Arabidopsis thaliana RHON1, Rho-N domain-containing protein 1, chloroplastic

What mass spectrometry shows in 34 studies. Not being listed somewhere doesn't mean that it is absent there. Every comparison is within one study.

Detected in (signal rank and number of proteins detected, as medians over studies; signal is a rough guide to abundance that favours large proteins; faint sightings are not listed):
- embryo	no. 900 of 1900 (1 study)
- leaf	no. 1400 of 3100 (3 studies, 890 to 1600)
- whole plant	no. 1800 of 5600 (4 studies, 510 to 2800)
- seedling	no. 1900 of 4700 (15 studies, middle half 1400 to 2400)
- shoot	no. 1900 of 4400 (3 studies, 1200 to 2200)
- cell suspension culture	no. 2300 of 4800 (1 study)
- cultured cells	no. 1700 of 2800 (1 study)
- mature pollen	no. 2500 of 3700 (1 study)

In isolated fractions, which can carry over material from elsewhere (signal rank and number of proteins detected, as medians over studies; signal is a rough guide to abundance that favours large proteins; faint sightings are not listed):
- chloroplasts	no. 600 of 3700 (1 study)

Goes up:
- whole seedlings of Arabidopsis thaliana Col-0 grown 3 days in the dark | 24 h white light vs 0 h (etiolated) | 2.4-fold (n=3)
- whole seedlings of Arabidopsis thaliana Col-0 grown 3 days in the dark | 72 h white light vs 0 h (etiolated) | 2.8-fold (n=3)
- whole seedlings of Arabidopsis thaliana Col-0 grown 3 days in the dark | 96 h white light vs 0 h (etiolated) | 3.3-fold (n=3)

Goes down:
- seeds of Arabidopsis thaliana accession Cvi-0 vs seeds of Arabidopsis thaliana accession Col-0 | Cvi-0 vs Col-0, imbibed seeds, monosomal fraction | 3-fold (n=3)
- 6-day-old Arabidopsis thaliana Col-0 seedlings | lincomycin vs untreated, in Col-0 | 1.9-fold (n=3)
- 6-day-old Arabidopsis thaliana gun1-102 mutant seedlings | lincomycin vs untreated, in gun1-102 mutant | 1.9-fold (n=3)
- Arabidopsis thaliana Col-0 plants | carbon starvation vs control with carbon | 5.9-fold (n=4)
- Arabidopsis thaliana Col-0 plants | nitrogen starvation vs control with nitrogen | 6.6-fold (n=4)
- Arabidopsis thaliana plants | carbon starvation vs control with carbon, in atg5 knockout | 9.8-fold (n=4)
- Arabidopsis thaliana plants | nitrogen starvation vs control with nitrogen, in atg5 knockout | 9.5-fold (n=4); this study has 4 more such comparisons

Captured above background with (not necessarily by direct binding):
- anti-GFP pull-downs from nuclear extracts of induced inflorescences of Arabidopsis thaliana pSPL:SPL-GFP pAP1:AP1-GR ap1 cal plants at 9 days after induction vs nuclear extracts of induced inflorescences of Arabidopsis thaliana pSPL:SPL-GFP pAP1:AP1-GR ap1 cal plants at 9 days after induction | SPL-GFP anti-GFP pull-down vs input | 6.8-fold (n=4)
- streptavidin pull-downs of biotinylated proteins from leaves of Arabidopsis thaliana plants | Tic22-TurboID vs no TurboID, Col-0, high light | 8.5-fold (n=3)
- streptavidin pull-downs from 5-day-old Arabidopsis thaliana whole seedlings | TurboID-YFP-LTI6b pull-down vs no-bait background control, in cesa3je5 | quantified only in je5 LTI6b bait (n=3)
- anti-GFP pull-downs from nucleus-enriched extracts of 10-day-old Arabidopsis thaliana seedlings | ACINUS-VENUS-TurboID pull-down vs YFP-TurboID control pull-down | quantified only in ACINUS bait (n=3)

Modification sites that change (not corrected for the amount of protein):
- S400 phosphorylation (Q94K75): Arabidopsis thaliana suspension cell cultures | phosphate vs phosphate-starved | quantified only in phosphate (n=4)